FAB1 (1-phosphatidylinositol 3-phosphate 5-kinase FAB1) in Saccharomyces cerevisiae

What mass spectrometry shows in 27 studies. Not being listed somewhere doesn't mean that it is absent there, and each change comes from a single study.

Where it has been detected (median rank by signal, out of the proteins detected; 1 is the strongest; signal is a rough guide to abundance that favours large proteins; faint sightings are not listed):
cultured cells: rank 2100 of 3900 (17 studies, middle half 1600 to 2400)

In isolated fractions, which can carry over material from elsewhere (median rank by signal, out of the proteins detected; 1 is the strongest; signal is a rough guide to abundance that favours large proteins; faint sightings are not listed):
cultured cells, chromatin: rank 840 of 4600 (1 study)
cultured cells, 6,000 g pellet: rank 1000 of 4000 (1 study)

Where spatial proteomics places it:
vacuole: yeast cells

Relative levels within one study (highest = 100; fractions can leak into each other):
fractions of cultured cells: carbonate-washed membranes 100, ER membranes, Rtn1 immunoisolation 94, crude membranes 84, whole 52
fractions of cultured cells: 6,000 g pellet 100, 3,000 g pellet 21, 12,000 g pellet 17, 1,000 g pellet 13, down to 24,000 g pellet 7

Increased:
wild-type Saccharomyces cerevisiae cells grown in SCD medium | tunicamycin (4 h) vs untreated, in rpn4 deletion cells | quantified only in rpn4 tunicamycin 4 h (n=4)
Saccharomyces cerevisiae W303-derived yeast cells | pho81 deletion vs wild type, both under phosphate starvation | 1.5x (n=3)

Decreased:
Saccharomyces cerevisiae W303-derived yeast cells | atg13 deletion vs wild type, both under nitrogen starvation | 1.5x (n=3)
Saccharomyces cerevisiae W303-derived yeast cells | atg13 pho81 double deletion vs wild type, both under nitrogen starvation | 1.6x (n=3)

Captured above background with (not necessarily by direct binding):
anti-HA pull-downs from Saccharomyces cerevisiae cell lysates | HA-PUB1 mutant N pull-down vs background control pull-down | 2.3x (n=5)
TAP pull-downs from Saccharomyces cerevisiae BY4741 cells grown in YPD | Prp43-TAP pull-down vs untagged control pull-down | 3.9x (n=4)
streptavidin pull-downs from Saccharomyces cerevisiae cells overexpressing Pex3 under the TEF1 promoter, grown in YPAD with biotin | Pex3-TurboID pull-down vs control without TurboID, both with 100 µM biotin for 3 h | 38x (n=3)

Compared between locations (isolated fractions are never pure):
Saccharomyces cerevisiae cells expressing Elo3 bait grown in SCD complete medium | Elo3-isolated ER membranes vs whole cell lysate | 2.5x higher (n=3)
Saccharomyces cerevisiae cells expressing Rtn1 bait grown in SCD complete medium | Rtn1-isolated ER membranes vs whole cell lysate | 2.4x higher (n=3)

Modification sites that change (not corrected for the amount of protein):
S109 phosphorylation (P34756): Saccharomyces cerevisiae wild-type cells grown in synthetic dextrose complete medium | nitrogen starvation vs exponential growth, wild type | 3.8x lower (n=6)
S11 phosphorylation (P34756): Saccharomyces cerevisiae wild-type cells grown in synthetic dextrose complete medium | nitrogen starvation vs exponential growth, wild type | 2.7x lower (n=6)
S1627 phosphorylation (P34756): Saccharomyces cerevisiae cells grown in synthetic dextrose complete medium | rapamycin for 1 h vs untreated, in npr1 deletion cells | 1.7x higher (n=3)
S1630 phosphorylation (P34756): Saccharomyces cerevisiae wild-type cells grown in synthetic dextrose complete medium | nitrogen starvation vs exponential growth, wild type | 1.7x higher (n=6)
S1712 phosphorylation (P34756): Saccharomyces cerevisiae cells grown in synthetic dextrose complete medium | rapamycin for 1 h vs untreated, in npr1 deletion cells | 2x lower (n=3)
S1712 phosphorylation (P34756): Saccharomyces cerevisiae wild-type cells grown in synthetic dextrose complete medium | nitrogen starvation vs exponential growth, wild type | 4.4x lower (n=6)
S1713 phosphorylation (P34756): Saccharomyces cerevisiae cells grown in synthetic dextrose complete medium | rapamycin for 1 h vs untreated, in npr1 deletion cells | 1.6x higher (n=3)
S1713 phosphorylation (P34756): Saccharomyces cerevisiae BY4741 cells | starvation vs exponential growth | 4.3x higher (n=2)
S186 phosphorylation (P34756): Saccharomyces cerevisiae cells grown in synthetic dextrose complete medium | rapamycin for 1 h vs untreated, in npr1 deletion cells | 1.6x higher (n=3)
S186 phosphorylation (P34756): Saccharomyces cerevisiae cells grown in SD medium | heat shock vs exponential growth, both untreated | 3.2x lower (n=3)
S186 phosphorylation (P34756): Saccharomyces cerevisiae wild-type cells grown in synthetic dextrose complete medium | nitrogen starvation vs exponential growth, wild type | 1.6x higher (n=6)
S1938 phosphorylation (P34756): Saccharomyces cerevisiae cells grown in SD medium | heat shock vs exponential growth, both untreated | 4.6x higher (n=3)
S1941 phosphorylation (P34756): Saccharomyces cerevisiae cells grown in SD medium | heat shock vs exponential growth, both untreated | 2.5x higher (n=3)
S196 phosphorylation (P34756): Saccharomyces cerevisiae wild-type cells grown in synthetic dextrose complete medium | nitrogen starvation vs exponential growth, wild type | 2.6x higher (n=6)
S1967 phosphorylation (P34756): Saccharomyces cerevisiae cells grown in SD medium | 8 days of starvation vs exponential growth, both untreated | quantified only in day 8 untreated (n=3)
S197 phosphorylation (P34756): Saccharomyces cerevisiae cells grown in synthetic dextrose complete medium | rapamycin for 1 h vs untreated, in npr1 deletion cells | 2.2x higher (n=3)
S197 phosphorylation (P34756): Saccharomyces cerevisiae wild-type cells grown in synthetic dextrose complete medium | nitrogen starvation vs exponential growth, wild type | 2x higher (n=6)
S204 phosphorylation (P34756): Saccharomyces cerevisiae wild-type cells grown in synthetic dextrose complete medium | nitrogen starvation vs exponential growth, wild type | 1.9x lower (n=6)
S208 phosphorylation (P34756): Saccharomyces cerevisiae wild-type cells grown in synthetic dextrose complete medium | nitrogen starvation vs exponential growth, wild type | 1.9x lower (n=6)
S22 phosphorylation (P34756): Saccharomyces cerevisiae BY4741 cells | starvation vs exponential growth | quantified only in Exponential (n=2)
S3 phosphorylation (P34756): Saccharomyces cerevisiae cells grown in synthetic dextrose complete medium | rapamycin for 1 h vs untreated, in npr1 deletion cells | 1.6x lower (n=3)
S3 phosphorylation (P34756): Saccharomyces cerevisiae wild-type cells grown in synthetic dextrose complete medium | nitrogen starvation vs exponential growth, wild type | 3.4x lower (n=6)
S506 phosphorylation (P34756): Saccharomyces cerevisiae cells grown in SD medium | heat shock vs exponential growth, both untreated | quantified only in exponential untreated (n=3)
S75 phosphorylation (P34756): Saccharomyces cerevisiae cells grown in synthetic dextrose complete medium | rapamycin for 1 h vs untreated, in npr1 deletion cells | 1.6x lower (n=3)
T1691 phosphorylation (P34756): Saccharomyces cerevisiae cells grown in synthetic dextrose complete medium | rapamycin for 1 h vs untreated, in npr1 deletion cells | 2.4x higher (n=3)
T1691 phosphorylation (P34756): Saccharomyces cerevisiae wild-type cells grown in synthetic dextrose complete medium | nitrogen starvation vs exponential growth, wild type | 3.9x higher (n=6)
T1818 phosphorylation (P34756): Saccharomyces cerevisiae cells grown in synthetic dextrose complete medium | rapamycin for 1 h vs untreated, in npr1 deletion cells | 1.8x lower (n=3)
T1818 phosphorylation (P34756): Saccharomyces cerevisiae wild-type cells grown in synthetic dextrose complete medium | nitrogen starvation vs exponential growth, wild type | 4x lower (n=6)
T1945 phosphorylation (P34756): Saccharomyces cerevisiae cells grown in SD medium | heat shock vs exponential growth, both untreated | 2.5x higher (n=3)
T1945 phosphorylation (P34756): Saccharomyces cerevisiae wild-type cells grown in synthetic dextrose complete medium | nitrogen starvation vs exponential growth, wild type | 1.7x higher (n=6)
T1963 phosphorylation (P34756): Saccharomyces cerevisiae BY4741 cells | starvation vs exponential growth | 33x higher (n=2)